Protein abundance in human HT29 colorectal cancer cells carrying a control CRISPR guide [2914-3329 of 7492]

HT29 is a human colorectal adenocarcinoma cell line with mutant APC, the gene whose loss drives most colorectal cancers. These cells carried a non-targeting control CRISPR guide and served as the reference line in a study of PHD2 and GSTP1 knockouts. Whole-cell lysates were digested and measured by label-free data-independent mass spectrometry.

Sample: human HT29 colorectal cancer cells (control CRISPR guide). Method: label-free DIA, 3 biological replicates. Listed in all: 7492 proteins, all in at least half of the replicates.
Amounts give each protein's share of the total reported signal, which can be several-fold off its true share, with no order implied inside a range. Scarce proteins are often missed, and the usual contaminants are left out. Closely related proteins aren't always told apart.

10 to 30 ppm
• AACS [Q86V21]
• ACAA1 [P09110]
• ACAD9 [Q9H845]
• ACSF3 [Q4G176]
• ACTR8 [Q9H981]
• ADAM10 [O14672]
• AGPAT5 [Q9NUQ2]
• AK6 [Q9Y3D8]
• AKAP17A [Q02040]
• AKAP8L [Q9ULX6]
• AKR1B1 [P15121]
• ALCAM [Q13740]
• ALG1 [Q9BT22]
• ALG2 [Q9H553]
• AMPD2 [Q01433]
• ANAPC10 [Q9UM13]
• ANKFY1 [Q9P2R3]
• ANLN [Q9NQW6]
• APIP [Q96GX9]
• ARFGAP1 [Q8N6T3]
• ARFIP2 [P53365]
• ARHGAP10 [A1A4S6]
• ARHGEF16 [Q5VV41]
• ARRB2 [P32121]
• ASAH1 [Q13510]
• ATG4B [Q9Y4P1]
• ATL2 [Q8NHH9]
• ATP6AP2 [O75787]
• BAIAP2L1 [Q9UHR4]
• BAZ1A [Q9NRL2]
• BCAR1 [P56945]
• BCAT2 [O15382]
• BIN3 [Q9NQY0]
• BOLA1 [Q9Y3E2]
• BPNT2 [Q9NX62]
• BRD7 [Q9NPI1]
• BRIP1 [Q9BX63]
• BROX [Q5VW32]
• BTAF1 [O14981]
• C11orf54 [Q9H0W9]
• C9orf78 [Q9NZ63]
• CALD1 [Q05682]
• CARMIL1 [Q5VZK9]
• CARS2 [Q9HA77]
• CASP3 [P42574]
• CC2D1B [Q5T0F9]
• CCDC137 [Q6PK04]
• CDC42BPG [Q6DT37]
• CDK5 [Q00535]
• CDK5RAP3 [Q96JB5]
• CDK6 [Q00534]
• CENPV [Q7Z7K6]
• CERS6 [Q6ZMG9]
• CGN [Q9P2M7]
• CHAF1A [Q13111]
• CHCHD2P9/CHCHD2 [Q5T1J5]
• CHEK1 [O14757]
• CHMP2A [O43633]
• CHUK [O15111]
• CIAO1 [O76071]
• CIP2A [Q8TCG1]
• CLPB [Q9H078]
• CLPTM1L [Q96KA5]
• COIL [P38432]
• COPG2 [Q9UBF2]
• COPS7B [Q9H9Q2]
• COX15 [Q7KZN9]
• COX20 [Q5RI15]
• CPD [O75976]
• CPNE2 [Q96FN4]
• CPNE7 [Q9UBL6]
• CRTAP [O75718]
• CTPS2 [Q9NRF8]
• CTSZ [Q9UBR2]
• CUL4A [Q13619]
• CWC22 [Q9HCG8]
• CWC27 [Q6UX04]
• CYBA [P13498]
• DCAF8 [Q5TAQ9]
• DDRGK1 [Q96HY6]
• DDX31 [Q9H8H2]
• DDX41 [Q9UJV9]
• DDX55 [Q8NHQ9]
• DGLUCY [Q7Z3D6]
• DHX16 [O60231]
• DHX33 [Q9H6R0]
• DIS3L2 [Q8IYB7]
• DLG1 [Q12959]
• DNPH1 [O43598]
• DPF2 [Q92785]
• DTD1 [Q8TEA8]
• DUSP12 [Q9UNI6]
• DUSP3 [P51452]
• ECT2 [Q9H8V3]
• EDC3 [Q96F86]
• EIF2B4 [Q9UI10]
• EML4 [Q9HC35]
• EPS15L1 [Q9UBC2]
• ERBIN [Q96RT1]
• ETFDH [Q16134]
• EXOC4 [Q96A65]
• EXOC6B [Q9Y2D4]
• EXOSC8 [Q96B26]
• FAM32A [Q9Y421]
• FAM83D [Q9H4H8]
• FBXO22 [Q8NEZ5]
• FN1 [P02751]
• FSD1 [Q9BTV5]
• FTL [P02792]
• GADD45GIP1 [Q8TAE8]
• GALE [Q14376]
• GAMT [Q14353]
• GCAT [O75600]
• GDAP2 [Q9NXN4]
• GET4 [Q7L5D6]
• GGA1 [Q9UJY5]
• GGCX [P38435]
• GHITM [Q9H3K2]
• GIT1 [Q9Y2X7]
• GLUL [P15104]
• GMPPA [Q96IJ6]
• GMPPB [Q9Y5P6]
• GMPR2 [Q9P2T1]
• GOLM1 [Q8NBJ4]
• GOLM2 [Q6P4E1]
• GOLPH3 [Q9H4A6]
• GOSR2 [O14653]
• GPATCH4 [Q5T3I0]
• GPC1 [P35052]
• GPN1 [Q9HCN4]
• GPX1 [P07203]
• GTF2A2 [P52657]
• GTF2B [Q00403]
• GTF2E1 [P29083]
• GTF2E2 [P29084]
• GTF3C5 [Q9Y5Q8]
• GTPBP1 [O00178]
• HEMK2 [Q9Y5N5]
• HIRIP3 [Q9BW71]
• HKDC1 [Q2TB90]
• HMCES [Q96FZ2]
• HMGCL [P35914]
• HNRNPLL [Q8WVV9]
• HPF1 [Q9NWY4]
• HTATIP2 [Q9BUP3]
• HTRA2 [O43464]
• HUWE1 [Q7Z6Z7]
• IBA57 [Q5T440]
• IER3IP1 [Q9Y5U9]
• ILK [Q13418]
• ILVBL [A1L0T0]
• INTS1 [Q8N201]
• INTS12 [Q96CB8]
• INTS8 [Q75QN2]
• ITSN1 [Q15811]
• JPT2 [Q9H910]
• KRI1 [Q8N9T8]
• LAMB1 [P07942]
• LANCL1 [O43813]
• LDLR [P01130]
• LLGL2 [Q6P1M3]
• LRRC8A [Q8IWT6]
• LRRC8E [Q6NSJ5]
• LRWD1 [Q9UFC0]
• LSM14A [Q8ND56]
• LYPLA1 [O75608]
• LYPLAL1 [Q5VWZ2]
• MAN2A1 [Q16706]
• MAPK13 [O15264]
• MARK2 [Q7KZI7]
• MAVS [Q7Z434]
• MBD3 [O95983]
• MBOAT7 [Q96N66]
• MCAT [Q8IVS2]
• MDP1 [Q86V88]
• MED17 [Q9NVC6]
• MED20 [Q9H944]
• MEPCE [Q7L2J0]
• MFAP1 [P55081]
• MFN1 [Q8IWA4]
• MFN2 [O95140]
• MGST2 [Q99735]
• MIA2 [Q96PC5]
• MICOS13 [Q5XKP0]
• MINK1 [Q8N4C8]
• MKLN1 [Q9UL63]
• MLST8 [Q9BVC4]
• MMGT1 [Q8N4V1]
• MPDU1 [O75352]
• MPI [P34949]
• MRFAP1 [Q9Y605]
• MRPL22 [Q9NWU5]
• MRPL28 [Q13084]
• MRPL34 [Q9BQ48]
• MRPL48 [Q96GC5]
• MRPL54 [Q6P161]
• MRPL58 [Q14197]
• MRPS30 [Q9NP92]
• MSL2 [Q9HCI7]
• MT-ND1 [P03886]
• MTMR9 [Q96QG7]
• MVB12A [Q96EY5]
• MYADM [Q96S97]
• NAA20 [P61599]
• NCAPH [Q15003]
• NCK1 [P16333]
• NCOR2 [Q9Y618]
• NDC1 [Q9BTX1]
• NDUFAF5 [Q5TEU4]
• NDUFB5 [O43674]
• NDUFB6 [O95139]
• NECTIN2 [Q92692]
• NEK9 [Q8TD19]
• NEMF [O60524]
• NFIL3 [Q16649]
• NFKB1 [P19838]
• NFYC [Q13952]
• NIT1 [Q86X76]
• NMU [P48645]
• NOL9 [Q5SY16]
• NOM1 [Q5C9Z4]
• NPRL3 [Q12980]
• NR2C2AP [Q86WQ0]
• NRBP1 [Q9UHY1]
• NRF1 [Q16656]
• NSMCE1 [Q8WV22]
• NT5DC2 [Q9H857]
• NUB1 [Q9Y5A7]
• NUBP1 [P53384]
• NUDT3 [O95989]
• NUP214 [P35658]
• NUP58 [Q9BVL2]
• OPA1 [O60313]
• ORC2 [Q13416]
• ORC4 [O43929]
• ORC6 [Q9Y5N6]
• OSBPL11 [Q9BXB4]
• OSBPL9 [Q96SU4]
• PAK4 [O96013]
• PALS2 [Q9NZW5]
• PARD6B [Q9BYG5]
• PARP4 [Q9UKK3]
• PCID2 [Q5JVF3]
• PCM1 [Q15154]
• PDCL [Q13371]
• PDRG1 [Q9NUG6]
• PEF1 [Q9UBV8]
• PELO [Q9BRX2]
• PEX14 [O75381]
• PHAX [Q9H814]
• PHIP [Q8WWQ0]
• PIGU [Q9H490]
• PIP4K2A [P48426]
• PITRM1 [Q5JRX3]
• PKN1 [Q16512]
• PLCD3 [Q8N3E9]
• PLOD3 [O60568]
• PMF1 [Q6P1K2]
• POLR1B [Q9H9Y6]
• POLR2C [P19387]
• POLR2D [O15514]
• POLR2I [P36954]
• POLR2J/POLR2J2/POLR2J3 [P52435]
• PON2 [Q15165]
• POP7 [O75817]
• PPP1R2 [P41236]
• PPP1R8 [Q12972]
• PPP1R9B [Q96SB3]
• PPP2R2D [Q66LE6]
• PPP4R3A [Q6IN85]
• PPWD1 [Q96BP3]
• PRICKLE3 [O43900]
• PRKACA [P17612]
• PRKAR2A [P13861]
• PRKD2 [Q9BZL6]
• PRP4K [Q13523]
• PTCD1 [O75127]
• PTER [Q96BW5]
• PTPN2 [P17706]
• PTPRF [P10586]
• PTPRG [P23470]
• PURA [Q00577]
• QKI [Q96PU8]
• QRICH1 [Q2TAL8]
• QSOX2 [Q6ZRP7]
• QTRT2 [Q9H974]
• RAB27A [P51159]
• RAB3D [O95716]
• RAB3GAP1 [Q15042]
• RAB5B [P61020]
• RAD23A [P54725]
• RALGAPB [Q86X10]
• RARS2 [Q5T160]
• RASA1 [P20936]
• RBBP5 [Q15291]
• RBM15 [Q96T37]
• RBM19 [Q9Y4C8]
• RBM22 [Q9NW64]
• RBM26 [Q5T8P6]
• RBP7 [Q96R05]
• RCN2 [Q14257]
• RELCH [Q9P260]
• REPS1 [Q96D71]
• RETSAT [Q6NUM9]
• REXO1 [Q8N1G1]
• RIPK2 [O43353]
• RLIG1 [Q8N999]
• RNGTT [O60942]
• RPL26L1 [Q9UNX3]
• RPS19BP1 [Q86WX3]
• RTF1 [Q92541]
• RTKN [Q9BST9]
• RTN3 [O95197]
• RWDD1 [Q9H446]
• SAAL1 [Q96ER3]
• SBNO1 [A3KN83]
• SCO2 [O43819]
• SCOC [Q9UIL1]
• SCYL1 [Q96KG9]
• SDR39U1 [Q9NRG7]
• SDSL [Q96GA7]
• SEC62 [Q99442]
• SEL1L3 [Q68CR1]
• SERF2 [P84101]
• SH3BGRL [O75368]
• SH3GLB2 [Q9NR46]
• SIN3B [O75182]
• SLC35B2 [Q8TB61]
• SLC38A1 [Q9H2H9]
• SLC7A11 [Q9UPY5]
• SMARCAD1 [Q9H4L7]
• SNAPIN [O95295]
• SNX9 [Q9Y5X1]
• SOAT1 [P35610]
• SORBS3 [O60504]
• SPEN [Q96T58]
• SPIN1 [Q9Y657]
• SPOUT1 [Q5T280]
• SQOR [Q9Y6N5]
• SRPK2 [P78362]
• SRXN1 [Q9BYN0]
• STAMBP [O95630]
• STIM1 [Q13586]
• STK3 [Q13188]
• STRN [O43815]
• STX10 [O60499]
• SULT1A1 [P50225]
• SUZ12 [Q15022]
• SYNJ2BP [P57105]
• SYT1 [P21579]
• TAB1 [Q15750]
• TACC1 [O75410]
• TAP1 [Q03518]
• TBC1D5 [Q92609]
• TBCE [Q15813]
• TDRD5 [Q8NAT2]
• TELO2 [Q9Y4R8]
• TFB1M [Q8WVM0]
• TFB2M [Q9H5Q4]
• TGS1 [Q96RS0]
• THG1L [Q9NWX6]
• TK2 [O00142]
• TMED1 [Q13445]
• TMEM263 [Q8WUH6]
• TMEM97 [Q5BJF2]
• TMTC3 [Q6ZXV5]
• TOX4 [O94842]
• TPRKB [Q9Y3C4]
• TRABD [Q9H4I3]
• TRAPPC2L [Q9UL33]
• TRIM26 [Q12899]
• TRIM33 [Q9UPN9]
• TRIM56 [Q9BRZ2]
• TRIM65 [Q6PJ69]
• TRIP11 [Q15643]
• TRIP6 [Q15654]
• TRNT1 [Q96Q11]
• TUT7 [Q5VYS8]
• TXLNG [Q9NUQ3]
• TXNL4A [P83876]
• UBE2G1 [P62253]
• UBE2Q1 [Q7Z7E8]
• UBE4A [Q14139]
• UBR5 [O95071]
• UBXN7 [O94888]
• UNC119B [A6NIH7]
• UNG [P13051]
• USP13 [Q92995]
• USP25 [Q9UHP3]
• USP33 [Q8TEY7]
• USP36 [Q9P275]
• UTP11 [Q9Y3A2]
• UTP20 [O75691]
• UXT [Q9UBK9]
• VPS36 [Q86VN1]
• VPS41 [P49754]
• VPS45 [Q9NRW7]
• VWA8 [A3KMH1]
• WASHC2A [Q641Q2]
• WASHC3 [Q9Y3C0]
• WDR11 [Q9BZH6]
• WDR26 [Q9H7D7]
• WDR33 [Q9C0J8]
• WDR76 [Q9H967]
• WIPF3 [A6NGB9]
• WIZ [O95785]
• XIAP [P98170]
• YBEY [P58557]
• YLPM1 [P49750]
• ZCCHC8 [Q6NZY4]
• ZNF143 [P52747]
• ZNF24 [P17028]
• ZNF57 [Q68EA5]
• ZNF579 [Q8NAF0]
• ZNF830 [Q96NB3]
• ZNHIT6 [Q9NWK9]